== Atg4b (Cysteine protease ATG4B), Mus musculus ==

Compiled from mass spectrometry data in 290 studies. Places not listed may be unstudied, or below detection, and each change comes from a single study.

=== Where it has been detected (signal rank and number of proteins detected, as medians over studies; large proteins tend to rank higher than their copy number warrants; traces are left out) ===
• spinal cord macrophages; no. 1100 of 8400 (1 study)
• nucleus accumbens; no. 1500 of 5400 (1 study)
• spermatocytes; no. 1700 of 7000 (1 study)
• neural progenitor cells; no. 1700 of 6300 (1 study)
• peritoneal mast cells; no. 1600 of 4700 (1 study)
• neuroblastoma tumor; no. 2100 of 8200 (2 studies, 1800 to 2400)
• sciatic nerve; no. 1900 of 6700 (4 studies, 1300 to 2800)
• blood myeloid cells; no. 1800 of 6000 (1 study)
• liver endothelial cells; no. 1500 of 4100 (1 study)
• midbrain; no. 1800 of 5100 (1 study)
• blastocyst; no. 1700 of 4200 (1 study)
• C2C12 cells; no. 2200 of 7200 (1 study)
• neocortex; no. 2000 of 5100 (1 study)
• dorsal root ganglion; no. 2600 of 8800 (2 studies, 2400 to 2900)
• dentate gyrus; no. 2000 of 4700 (1 study)
• paw skin; no. 2500 of 6900 (2 studies, 2100 to 2800)
• reticulocytes; no. 1300 of 2000 (1 study)
• lens fiber cells; no. 1400 of 2300 (1 study)
• oocytes and preimplantation embryos; no. 1600 of 2600 (1 study)
• retinal progenitor cells; no. 2100 of 4700 (1 study)
• pericytes; no. 2200 of 5000 (1 study)
• pancreas; no. 2700 of 7400 (2 studies, 2300 to 3000)
• morula; no. 1800 of 3300 (1 study)
• round spermatids; no. 2500 of 6100 (2 studies, 2200 to 2700)
• striatum; no. 2300 of 5400 (6 studies, 310 to 4600)
• cortical neurons (Mus musculus with West Nile virus); no. 2300 of 4800 (1 study)
• preCFU-E bone marrow progenitors; no. 2200 of 4400 (1 study)
• hypothalamus; no. 2700 of 6600 (4 studies, 1600 to 3900)
• cancer-associated fibroblasts; no. 2500 of 5500 (1 study)
• spleen; no. 3100 of 8100 (7 studies, 1400 to 4500)
• hippocampal neurons; no. 2900 of 7300 (2 studies, 2400 to 3400)
• activated splenocytes; no. 2400 of 5000 (1 study)
• pancreatic islets; no. 2900 of 7200 (4 studies, 2400 to 3500)
• activated B cells; no. 3000 of 7800 (2 studies, 2700 to 3300)
• oocytes; no. 2400 of 4700 (2 studies, 2300 to 2400)
• muscle; no. 2100 of 3500 (1 study)
• NCU10K cells; no. 2100 of 3600 (1 study)
• blood progenitor cells; no. 3200 of 8300 (1 study)
• corpus callosum; no. 2500 of 5100 (2 studies, 2300 to 2700)
• cerebral cortex; no. 2900 of 6800 (7 studies, 2200 to 4800)
• testis; no. 2900 of 6600 (6 studies, 1200 to 3500)
• Hoxb8 progenitor cells; no. 2500 of 4800 (1 study)
• cortex; no. 2700 of 5400 (2 studies, 2600 to 2800)
• spermatogonia; no. 3100 of 7300 (1 study)
• granulosa cells; no. 2100 of 3200 (1 study)
• colon (Mus musculus with Citrobacter rodentium); no. 2500 of 4700 (1 study)
• calvarial osteoblasts; no. 2500 of 4800 (1 study)
• embryonic cerebral cortex; no. 2900 of 6200 (2 studies, 2400 to 3300)
• Hepa 1-6 cells; no. 2900 of 6100 (2 studies, 2500 to 3200)
• thalamus; no. 3500 of 8800 (1 study)
• bone marrow neutrophils; no. 2400 of 4200 (1 study)
• liver sinusoidal endothelial cells; no. 3000 of 6500 (1 study)
• head; no. 2800 of 5800 (1 study)
• ML-1 cells; no. 3200 of 7100 (1 study)
• IMG microglial cells; no. 3300 of 7700 (2 studies, 2800 to 3800)
• ileum; no. 2900 of 6100 (1 study)
• colon; no. 3400 of 8200 (4 studies, 1700 to 5000)
• brain; no. 2900 of 5900 (25 studies, middle half 2300 to 3700)
• CD8+ T cells; no. 3200 of 7100 (5 studies, 2700 to 4200)
• proximal colon; no. 3000 of 5900 (1 study)
• pancreatic epithelial cells; no. 2800 of 5400 (1 study)
• thoracic aorta; no. 3400 of 7900 (1 study)
• distal colon; no. 3000 of 6000 (1 study)
• cultured microglia; no. 3200 of 7000 (1 study)
• microglia; no. 3200 of 6800 (4 studies, 1500 to 4900)
• MIN6 cells; no. 3600 of 8300 (1 study)
• lymph node T cells; no. 3300 of 7000 (1 study)
• embryo; no. 3000 of 5700 (1 study)
• embryonic fibroblasts; no. 3200 of 6600 (14 studies, middle half 2900 to 3600)
• B16 cells; no. 2900 of 5600 (1 study)
• NIH-3T3 cells; no. 2800 of 4900 (3 studies, 2100 to 3200)
• cortical neurons; no. 2900 of 5500 (4 studies, 2500 to 3600)
• ventral tegmental area; no. 2300 of 3200 (1 study)
• hippocampus; no. 2900 of 5100 (22 studies, middle half 2500 to 3500)
• B cells; no. 3300 of 6800 (2 studies, 2900 to 3700)
• preMegE bone marrow progenitors; no. 2600 of 4200 (1 study)
• spinal cord; no. 2900 of 5400 (2 studies, 2100 to 3800)
• Hoxb8-derived neutrophils; no. 2500 of 3900 (1 study)
• tenocytes; no. 3200 of 6200 (1 study)
• embryonic stem cells; no. 3300 of 6400 (6 studies, 2400 to 4400)
• kidney; no. 3300 of 6600 (8 studies, middle half 2900 to 4100)
• somites; no. 3500 of 7500 (1 study)
• gastruloids; no. 2700 of 4400 (1 study)
• primary myoblasts; no. 3200 of 6000 (1 study)
• cerebellum; no. 3300 of 6600 (3 studies, 2700 to 4200)
• Pfa1 cells; no. 2600 of 4100 (1 study)
• liver; no. 3100 of 5700 (37 studies, middle half 2500 to 3500)
• lung; no. 3400 of 6600 (9 studies, middle half 3000 to 4100)
• BV-2 cells; no. 3500 of 7100 (2 studies, 3000 to 4000)
• spinal cord neural stem cells; no. 3100 of 5400 (1 study)
• muscle stem cells; no. 3500 of 6900 (1 study)
• bone marrow-derived macrophages; no. 3400 of 6300 (5 studies, 3200 to 4800)
• anterior presomitic mesoderm; no. 3700 of 7500 (1 study)
• preosteoclasts; no. 3200 of 5600 (1 study)
• immortalized macrophages; no. 3000 of 4900 (1 study)
• subcutaneous white adipose tissue; no. 3500 of 6900 (2 studies, 3500 to 3600)
• astrocytes; no. 3500 of 6800 (2 studies, 3500 to 3600)
• B16-F10 cells; no. 3700 of 7400 (1 study)
• MutuDC cells; no. 3500 of 6400 (1 study)
• lung neutrophils; no. 2800 of 4200 (1 study)
• immortalized bone marrow-derived macrophages; no. 2900 of 4400 (1 study)
• prefrontal cortex; no. 3400 of 6300 (2 studies, 3200 to 3700)
• skin fibroblasts; no. 3200 of 5400 (1 study)
• embryo head; no. 3800 of 7400 (1 study)
• retina; no. 3800 of 7500 (2 studies, 2900 to 4700)
• diaphragm; no. 3500 of 6100 (1 study)
• frontal cortex; no. 3300 of 5400 (2 studies, 2500 to 4100)
• T cells; no. 3900 of 7400 (1 study)
• gastric epithelial cells; no. 3000 of 4400 (1 study)
• cytotoxic T cells; no. 3800 of 6800 (3 studies, 3400 to 3900)
• CD4+ T cells; no. 3900 of 7100 (4 studies, 3700 to 4500)
• ovary; no. 4100 of 7900 (1 study)
• primary neurons; no. 4500 of 9200 (1 study)
• posterior presomitic mesoderm; no. 4000 of 7400 (1 study)
• iKras PDAC cells; no. 3400 of 5100 (1 study)
• spinal cord stem cell cultures; no. 3300 of 4900 (1 study)
• pancreatic cancer cells; no. 4000 of 7100 (1 study)
• spleen B cells; no. 3700 of 5900 (2 studies, 3400 to 3900)
• bEnd.3 cells; no. 3500 of 5300 (2 studies, 3300 to 3700)
• E0771 cells; no. 3700 of 6000 (1 study)
• RAW264.7 cells; no. 3400 of 5100 (2 studies, 3300 to 3600)
• Ba/F3 cells; no. 3700 of 5700 (1 study)
• fibroblasts; no. 3900 of 6400 (2 studies, 3100 to 4800)
• peritoneal macrophages; no. 4100 of 6800 (1 study)
• femur; no. 3900 of 6200 (1 study)
• gonadal white adipocytes; no. 4400 of 7600 (1 study)
• pelvis; no. 4000 of 6100 (1 study)
• visceral adipose tissue; no. 4800 of 8700 (1 study)
• lung fibroblasts; no. 4300 of 7100 (1 study)
• glomeruli; no. 5100 of 9700 (1 study)
• subcutaneous adipose tissue; no. 4800 of 8700 (1 study)
• stomach; no. 4700 of 8000 (2 studies, 3800 to 5600)
• γδT17 cells; no. 4100 of 6100 (1 study)
• brown adipose tissue; no. 4100 of 6100 (3 studies, 3500 to 4200)
• thymus; no. 4700 of 8000 (1 study)
• forearm bone; no. 4200 of 6400 (1 study)
• small intestine; no. 4400 of 6900 (1 study)
• colon epithelial cells; no. 4600 of 7300 (2 studies, 4500 to 4800)
• intestine; no. 4900 of 8000 (1 study)
• splenic red pulp macrophages; no. 4400 of 6400 (1 study)
• hepatocytes; no. 4900 of 7700 (2 studies, 4600 to 5100)
• hematopoietic progenitor cells; no. 4600 of 6600 (1 study)
• intestinal epithelial cells; no. 4900 of 7300 (1 study)
• Th2 cells; no. 5000 of 7200 (1 study)
• forebrain; no. 5200 of 7600 (1 study)
• kidney glomerulus; no. 6000 of 8800 (1 study)

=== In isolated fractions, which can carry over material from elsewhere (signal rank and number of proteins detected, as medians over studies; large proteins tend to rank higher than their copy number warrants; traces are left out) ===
• bone marrow, cytoplasm; no. 2300 of 8000 (1 study)

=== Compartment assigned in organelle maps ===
• cytoplasm; liver

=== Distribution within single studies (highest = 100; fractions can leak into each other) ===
• cultured microglia 100, BV-2 cells 64, microglia 24
• sciatic nerve 100, dorsal spinal cord 61, dorsal root ganglion 50, paw skin 39
• fractions of neural stem cells: cytosol 100, whole 56, nucleus 8

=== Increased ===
• CD8+ T cells from wild-type mice | CD3/CD28 stimulation for 48 h vs not stimulated, Foxk1 knockout | 1.8× (n=4)
• immortalized mouse embryonic fibroblasts | Lonp1 siRNA knockdown (48 h) vs non-targeting siRNA | quantified only in LONP1 KD (n=3)
• immortalized mouse embryonic fibroblasts | Clpp knockout plus Lonp1 knockdown vs control | quantified only in CLPP KO + LONP1 KD (n=3)
• immortalized mouse embryonic fibroblasts | Lonp1 siRNA knockdown vs non-targeting siRNA, both in Clpp knockout cells | quantified only in CLPP KO + LONP1 KD (n=3)
• mouse embryonic stem cell-derived gastruloids | 72 h vs 0 h | 1.8× (n=3)
• mouse embryonic stem cell-derived gastruloids | 96 h vs 0 h | 2× (n=3)
• mouse embryonic stem cell-derived gastruloids | 120 h vs 0 h | 2.3× (n=3)
• cultured mouse keratinocytes co-cultured with dermal fibroblasts | Foxn1 overexpression vs GFP control, both in normoxia | 1.8×
• mouse kidney medullary (KM) cells | ethanol vs untreated, in Bbs4 knockout cells | quantified only in Bbs4 KO EtOH (n=3)
• liver of male C57BL/6 mice | NPLC0393 vs no NPLC0393, both with CCl4 | 1.3× (n=3)
• cytoplasmic fraction of livers from 3-month-old C57BL/6 mice | hepatocyte-specific Atg7 knockout vs control | 1.5×
• mouse macrophages in culture | Neisseria OMVs (50 µg/mL, 24 h) vs PBS | 1.7× (n=3)
• oocytes isolated from mouse ovaries | postnatal day 15 vs day 10 | 1.8× (n=6)

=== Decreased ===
• mouse embryonic fibroblasts and early iPSC colonies during reprogramming with Yamanaka factors | CYLD-deficient vs wild-type, day 3 of reprogramming | 1.8× (n=3)
• mouse E14Tg2a embryonic stem cells | epiblast-like stem cells (72 h) vs 2iL ground state | 2× (n=3)
• mouse E14Tg2a embryonic stem cells | 2iL to serum/LIF for 3 days vs 2iL | 2.1× (n=3)
• mouse E14Tg2a embryonic stem cells | 2iL to serum/LIF for 7 days vs 2iL | 1.7× (n=3)
• mouse Hepa1-6 hepatoma cells | 6-AN/Cys@ZIF-8 (24 h) vs untreated | 1.5× (n=4)
• cultured primary mouse mast cells | IgE and IL-4 vs untreated | 1.6× (n=4)
• oocytes isolated from mouse ovaries | postnatal day 5 vs day 2 | 2.3× (n=6)
• oocytes isolated from mouse ovaries | postnatal day 10 vs day 5 | 1.6× (n=6)
• right ventricle of mice | Pkp2 conditional knockout vs control | 1.5× (n=5)
• sorted male germ cells from mouse testis | zygotene vs leptotene spermatocytes | 1.6× (n=3)

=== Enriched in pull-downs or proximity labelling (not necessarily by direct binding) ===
• streptavidin pull-downs of APEX2-biotinylated proteins from the substantia nigra pars compacta of adult mice with Anxa1-Cre-targeted dopamine neurons | Anxa1-Cre APEX2 pull-down vs Cre-negative control, Lrrk2 G2019S vehicle | quantified only in G2019S vehicle (n=3)

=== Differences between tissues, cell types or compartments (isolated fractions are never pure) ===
• FACS-sorted cells from mouse embryonic stem cell-derived gastruloids | BFP-positive vs reporter-negative cells | 1.8× lower (n=3)
• Mus musculus | Lgr5-high cells vs Lgr5-low cells | 1.6× higher (n=12)
• mouse neural stem cells | nucleus vs whole cell input | 6.5× lower (n=4)
• mouse neural stem cells | nucleus vs cytosol | 12× lower (n=4)

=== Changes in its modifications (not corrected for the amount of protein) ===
• S34 phosphorylation (Q8BGE6): liver of mice | long-acting glucagon analogue vs vehicle, chow diet | 4.4× higher (n=4)
• S383 phosphorylation (Q8BGE6): mouse NIH3T3 cell clones stably expressing human Erk1 | day 3 vs day 1 after plating, Erk1 R84H | 3.1× higher (n=3)